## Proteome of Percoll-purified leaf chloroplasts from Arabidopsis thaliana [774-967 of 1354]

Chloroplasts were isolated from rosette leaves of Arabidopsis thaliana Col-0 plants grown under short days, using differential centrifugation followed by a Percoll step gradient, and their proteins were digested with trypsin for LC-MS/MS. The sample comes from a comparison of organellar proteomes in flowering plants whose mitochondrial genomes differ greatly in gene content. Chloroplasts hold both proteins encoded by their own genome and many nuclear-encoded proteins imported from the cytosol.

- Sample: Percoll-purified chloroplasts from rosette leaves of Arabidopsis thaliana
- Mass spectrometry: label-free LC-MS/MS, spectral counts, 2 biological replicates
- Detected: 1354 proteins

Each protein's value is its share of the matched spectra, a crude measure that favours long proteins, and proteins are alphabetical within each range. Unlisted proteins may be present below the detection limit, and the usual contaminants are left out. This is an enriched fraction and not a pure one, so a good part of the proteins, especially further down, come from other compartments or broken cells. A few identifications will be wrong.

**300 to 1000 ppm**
gene name	description	annotated in
At1g64680	(thale cress) hypothetical protein	
At4g26910	Dihydrolipoyllysine-residue succinyltransferase component of 2-oxoglutarate dehydrogenase complex 2, mitochondrial	mitochondrion
At5g08650	Translation factor GUF1 homolog, chloroplastic	plastid and chloroplast
AT9943_LOCUS11918	(thale cress) hypothetical protein	
AXX17_At2g42350	Uncharacterized protein	
BIP1	Heat shock 70 kDa protein BIP1	endoplasmic reticulum and nucleus
C24_LOCUS14275	Uncharacterized protein	
CLPD	Chaperone protein ClpD, chloroplastic	plastid and chloroplast
CP12-2	Calvin cycle protein CP12-2, chloroplastic	plastid and chloroplast
GATA	Glutamyl-tRNA(Gln) amidotransferase subunit A, chloroplastic/mitochondrial	mitochondrion and plastid
ISE2	DExH-box ATP-dependent RNA helicase DExH15 chloroplastic	plastid and chloroplast
OVA7	Serine--tRNA ligase, chloroplastic/mitochondrial	plastid and chloroplast
RFNR1	Ferredoxin--NADP reductase, root isozyme 1, chloroplastic	plastid and chloroplast
rps18	Small ribosomal subunit protein bS18c	plastid and chloroplast
XYL1	Alpha-xylosidase 1	secreted and cell wall

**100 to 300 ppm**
gene	protein	annotated in
AATP1	ADP,ATP carrier protein 1, chloroplastic	plastid and chloroplast
ADH2	Alcohol dehydrogenase class-3	cytoplasm
AK2	Aspartokinase 2, chloroplastic	plastid and chloroplast
AKHSDH2	Bifunctional aspartokinase/homoserine dehydrogenase 2, chloroplastic	plastid and chloroplast
AN1_LOCUS8468	Protein CHAPERONE-LIKE PROTEIN OF POR1, chloroplastic	
AN1_LOCUS8751	(thale cress) hypothetical protein	
AN1_LOCUS9376	FAD-binding domain-containing protein	
AOC3	Allene oxide cyclase 3, chloroplastic	plastid and chloroplast
APP2	Aminopeptidase P2	plastid and chloroplast
APS4	ATP sulfurylase 4, chloroplastic	plastid and chloroplast
APX3	L-ascorbate peroxidase 3	peroxisome and glyoxysome membrane
ARF1	ADP-ribosylation factor 1	Golgi and endosome
At1g03030	(thale cress) hypothetical protein	
At1g07040	2-oxoadipate dioxygenase/decarboxylase, chloroplastic	plastid and chloroplast
At1g13930	Nodulin-related protein 2	
At1g22850	(thale cress) hypothetical protein	
At1g29670	GDSL esterase/lipase At1g29670	secreted
At1g33600	Leucine-rich repeat (LRR) family protein	
At1g48460	Uncharacterized protein	
At1g51060	Probable histone H2A.1	nucleus and chromosome
At1g52740	Probable histone H2A variant 3	nucleus and chromosome
At1g62640	Beta-ketoacyl-[acyl-carrier-protein] synthase III, chloroplastic	plastid and chloroplast
At1g64355	1-acyl-sn-glycerol-3-phosphate acyltransferase	
At1g78140	Uncharacterized methyltransferase At1g78140, chloroplastic	plastid and chloroplast
At1g78830	EP1-like glycoprotein 2	secreted and cell wall
At2g03420	Uncharacterized protein	
At2g17695	UPF0548 protein At2g17695	
At2g17972	Expressed protein	
At2g25830	Probable transcriptional regulatory protein At2g25830	
At2g30620	Histone H1.2	nucleus and chromosome
At2g43630	Nucleusenvelope protein	
At3g44620	acid phosphatase	
At3g53470	2,3-bisphosphoglycerate-independent phosphoglycerate mutase	
At4g01037	Protein WHAT'S THIS FACTOR 1 homolog, chloroplastic	plastid and chloroplast
At4g01883	Coenzyme Q-binding protein COQ10 START domain-containing protein	
At4g20830	Berberine bridge enzyme-like 19	secreted and cell wall
At4g28706	PfkB-like carbohydrate kinase family protein	
At4g36530	AT4G36530 protein	
At5g06290	2-Cys peroxiredoxin BAS1-like, chloroplastic	plastid and chloroplast
At5g14590	Isocitrate dehydrogenase [NADP], chloroplastic/mitochondrial	plastid and chloroplast
At5g16400	Thioredoxin F2, chloroplastic	plastid and chloroplast
At5g39410	Probable mitochondrial saccharopine dehydrogenase-like oxidoreductase At5g39410	mitochondrion
At5g52970	Thylakoid lumenal 15.0 kDa protein 2, chloroplastic	plastid and chloroplast
At5g62140	Uncharacterized protein	
AT9943_LOCUS1560	(thale cress) hypothetical protein	
AT9943_LOCUS16906	(thale cress) hypothetical protein	
AT9943_LOCUS18332	aspartyl aminopeptidase	
AT9943_LOCUS21057	(thale cress) hypothetical protein	
AT9943_LOCUS3095	(thale cress) hypothetical protein	
AT9943_LOCUS3214	(thale cress) hypothetical protein	
AT9943_LOCUS5496	(thale cress) hypothetical protein	
AT9943_LOCUS7348	(thale cress) hypothetical protein	
ATPC	ATP synthase subunit gamma, mitochondrial	mitochondrion
atpI	ATP synthase subunit a, chloroplastic	plastid and chloroplast
AXX17_At1g16490	(thale cress) hypothetical protein	
AXX17_At1g17560	(thale cress) hypothetical protein	
AXX17_At1g23540	Phospho-2-dehydro-3-deoxyheptonate aldolase	
AXX17_At2g28990	Lycopene beta/epsilon cyclase protein	
AXX17_At4g11540	(S)-ureidoglycine aminohydrolase cupin domain-containing protein	
AXX17_At5g14380	(thale cress) hypothetical protein	
AXX17_At5g66480	glucose-6-phosphate 1-epimerase	
A_TM021B04.11	A_TM021B04.11 protein	
BASS2	Sodium/pyruvate cotransporter BASS2, chloroplastic	membrane and plastid
BGLC1	Glycosyl hydrolase family protein	
C24_LOCUS12712	Transmembrane protein	
C24_LOCUS15357	Protein CHAPERONE-LIKE PROTEIN OF POR1, chloroplastic	
C24_LOCUS3506	GrpE protein homolog	
CCB2	Protein COFACTOR ASSEMBLY OF COMPLEX C SUBUNIT B CCB2, chloroplastic	plastid and chloroplast
CHLI2	Magnesium-chelatase subunit ChlI-2, chloroplastic	plastid and chloroplast
CLD1	Alpha/beta-Hydrolases superfamily protein	
clpP1	Chloroplastic ATP-dependent Clp protease proteolytic subunit 1	plastid and chloroplast
CP31B	RNA-binding protein CP31B, chloroplastic	plastid and chloroplast
CPFTSY	Cell division protein FtsY homolog, chloroplastic	plastid and chloroplast
CPP1	Protein CHAPERONE-LIKE PROTEIN OF POR1, chloroplastic	mitochondrion and plastid
CYSC1	Bifunctional L-3-cyanoalanine synthase/cysteine synthase C1, mitochondrial	mitochondrion
DAPB1	4-hydroxy-tetrahydrodipicolinate reductase 1, chloroplastic	plastid and chloroplast
DCD	Bifunctional D-cysteine desulfhydrase/1-aminocyclopropane-1-carboxylate deaminase, mitochondrial	mitochondrion
DEGP5	Protease Do-like 5, chloroplastic	plastid and chloroplast
DIT1	Dicarboxylate transporter 1, chloroplastic	plastid and chloroplast
DL4070W	Uncharacterized protein	
ENO2	Bifunctional enolase 2/transcriptional activator	cytoplasm and cytosol
ERD10	Dehydrin ERD10	
F13K9.23	Uncharacterized protein F13K9.23	
F14L17.11	F14L17.11 protein	
F28K20.9	F28K20.9 protein	
FAD6	Omega-6 fatty acid desaturase, chloroplastic	plastid and chloroplast
FAP3	Fatty-acid-binding protein 3, chloroplastic	plastid and chloroplast
FAX1	Protein FATTY ACID EXPORT 1, chloroplastic	plastid and chloroplast
FER3	Ferritin-3, chloroplastic	plastid and chloroplast
FKBP16-1	Peptidyl-prolyl cis-trans isomerase FKBP16-1, chloroplastic	plastid and chloroplast
FSD1	Superoxide dismutase [Fe] 1, chloroplastic	cell membrane and plastid
FSD2	Superoxide dismutase [Fe] 2, chloroplastic	plastid and chloroplast
FTRA2	Ferredoxin-thioredoxin reductase subunit A2, chloroplastic	plastid and chloroplast
FTSH12	ATP-dependent zinc metalloprotease FTSH 12, chloroplastic	plastid and chloroplast
FTSHI2	Probable inactive ATP-dependent zinc metalloprotease FTSHI 2, chloroplastic	plastid and chloroplast
GER3	Germin-like protein subfamily 3 member 3	secreted and extracellular space
GET3B	ATPase GET3B	plastid and chloroplast
GGR	Heterodimeric geranylgeranyl pyrophosphate synthase small subunit, chloroplastic	plastid and chloroplast
GLP1	Germin-like protein subfamily 3 member 1	secreted and extracellular space
GSA1	Glutamate-1-semialdehyde 2,1-aminomutase 1, chloroplastic	plastid and chloroplast
GYRBC	DNA gyrase subunit B, chloroplastic	plastid and chloroplast
HISN6A	Histidinol-phosphate aminotransferase 1, chloroplastic	plastid and chloroplast
HOZ	Non-canonical heme oxygenase HOZ, chloroplastic	plastid and chloroplast
HP30-2	Chloroplastic import inner membrane translocase subunit HP30-2	mitochondrion and plastid
IMDH2	3-isopropylmalate dehydrogenase 2, chloroplastic	plastid and chloroplast
ISPD	2-C-methyl-D-erythritol 4-phosphate cytidylyltransferase, chloroplastic	plastid and chloroplast
ISPE	4-diphosphocytidyl-2-C-methyl-D-erythritol kinase, chloroplastic	plastid and chloroplast
JAL5	Jacalin-related lectin 5	
KAS2	3-oxoacyl-[acyl-carrier-protein] synthase II, chloroplastic	plastid and chloroplast
KEA2	K(+) efflux antiporter 2, chloroplastic	plastid and chloroplast
KIN2	Stress-induced protein KIN2	
LAP3	Leucine aminopeptidase 3, chloroplastic	plastid and chloroplast
LOX6	Lipoxygenase 6, chloroplastic	plastid and chloroplast
LRX3	Leucine-rich repeat extensin-like protein 3	secreted and cell wall
LUT2	Lycopene epsilon cyclase, chloroplastic	plastid and chloroplast
MAM1	Methylthioalkylmalate synthase 1, chloroplastic	plastid and chloroplast
MDAR1	Monodehydroascorbate reductase 1, peroxisomal	peroxisome
MDH1	Malate dehydrogenase 1, cytoplasmic	cytoplasm
MEE14	CCG-binding protein 1	nucleus and cytoplasm
MIND1	Septum site-determining protein minD homolog, chloroplastic	plastid and chloroplast
MOJ9.20	Eukaryotic aspartyl protease family protein	
MPPalpha1	Probable mitochondrial-processing peptidase subunit alpha-1, mitochondrial	mitochondrion
MWD9.13	NF-kappa-B inhibitor-like protein	
NAD7	NADH dehydrogenase [ubiquinone] iron-sulfur protein 2	mitochondrion
ndhA	NAD(P)H-quinone oxidoreductase subunit 1, chloroplastic	plastid and chloroplast
ndhT	NAD(P)H-quinone oxidoreductase subunit T, chloroplastic	plastid and chloroplast
NHD1	Sodium/proton antiporter 1	plastid and chloroplast
NLP3	Omega-amidase, chloroplastic	plastid and chloroplast
OASC	Cysteine synthase, mitochondrial	mitochondrion
OEP24B	Outer envelope pore protein 24B, chloroplastic	plastid and etioplast membrane
OR	Protein ORANGE, chloroplastic	plastid and chloroplast
orf03	Orf03 protein	
OTC	Ornithine transcarbamylase, chloroplastic	plastid and chloroplast
OVA4	Tryptophan--tRNA ligase, chloroplastic/mitochondrial	plastid and chloroplast
PAE7	Pectin acetylesterase 7	secreted and cell wall
PAT	Bifunctional aspartate aminotransferase and glutamate/aspartate-prephenate aminotransferase	plastid and chloroplast
PATL1	Patellin-1	membrane and cytoplasm
PCAP1	Plasma membrane-associated cation-binding protein 1	cell membrane and cytoplasm
PDF1B	Peptide deformylase 1B, chloroplastic/mitochondrial	plastid and chloroplast
PER12	Peroxidase 12	secreted and vacuole
PES1	Phytyl ester synthase 1, chloroplastic	plastid and chloroplast
PGL3	6-phosphogluconolactonase 3, chloroplastic	plastid and chloroplast
PIP	Proline iminopeptidase	cytoplasm
PNSB4	Photosynthetic NDH subunit of subcomplex B 4, chloroplastic	plastid and chloroplast
PNSL2	Photosynthetic NDH subunit of lumenal location 2, chloroplastic	plastid and chloroplast
PRFB1	Peptide chain release factor PrfB1, chloroplastic	plastid and chloroplast
PRS5	Ribose-phosphate pyrophosphokinase 5, chloroplastic	plastid and chloroplast
PSB27-2	Photosystem II D1 precursor processing protein PSB27-H2, chloroplastic	plastid and chloroplast
PSP	Phosphoserine phosphatase, chloroplastic	plastid and chloroplast
PUR3	Phosphoribosylglycinamide formyltransferase, chloroplastic	plastid and chloroplast
PUR7	Phosphoribosylaminoimidazole-succinocarboxamide synthase, chloroplastic	plastid and chloroplast
RABH1B	Ras-related protein RABH1b	Golgi and cytoplasm
RECA	DNA repair protein recA homolog 1, chloroplastic	plastid and chloroplast
RER3	Protein RETICULATA-RELATED 3, chloroplastic	plastid and chloroplast
RFNR2	Ferredoxin--NADP reductase, root isozyme 2, chloroplastic	plastid and chloroplast
RIBA3	Monofunctional riboflavin biosynthesis protein RIBA 3, chloroplastic	plastid and chloroplast
RIQ1	Wiskott-aldrich syndrome family protein, putative (DUF1118)	
RPL18B	Large ribosomal subunit protein eL18y	cytoplasm
rpl22	Large ribosomal subunit protein uL22c	plastid and chloroplast
RPL26A	Large ribosomal subunit protein uL24z	
RPL40A	Ubiquitin-ribosomal protein eL40z fusion protein	cytoplasm and nucleus
RPL7AA	Large ribosomal subunit protein eL8z	
RPS10	Small ribosomal subunit protein uS10c	plastid and chloroplast
RPS14B	Small ribosomal subunit protein uS11y	cytoplasm
RPS31	Small ribosomal subunit protein bTHXc	plastid and chloroplast
RPS3A	Small ribosomal subunit protein uS3z	
RPS4A	Small ribosomal subunit protein eS4z	cytoplasm
RPS6	Small ribosomal subunit protein bS6c	plastid and chloroplast
RPS6B	Small ribosomal subunit protein eS6y	
S-ACP-DES5	Stearoyl-[acyl-carrier-protein] 9-desaturase 5, chloroplastic	plastid and chloroplast
SBE2.2	1,4-alpha-glucan-branching enzyme 2-2, chloroplastic/amyloplastic	plastid and chloroplast
STR1	Thiosulfate/3-mercaptopyruvate sulfurtransferase 1, mitochondrial	mitochondrion
STR4A	Rhodanese-like domain-containing protein 4A, chloroplastic	plastid and chloroplast
SYNO	Asparagine--tRNA ligase, chloroplastic/mitochondrial	plastid and chloroplast
TERC	Thylakoid membrane protein TERC, chloroplastic	plastid and chloroplast
THIC	Phosphomethylpyrimidine synthase, chloroplastic	plastid and chloroplast
VHA-E1	V-type proton ATPase subunit E1	vacuole
WHY1	Single-stranded DNA-binding protein WHY1, chloroplastic	plastid and chloroplast
XTH4	Xyloglucan endotransglucosylase/hydrolase protein 4	secreted and cell wall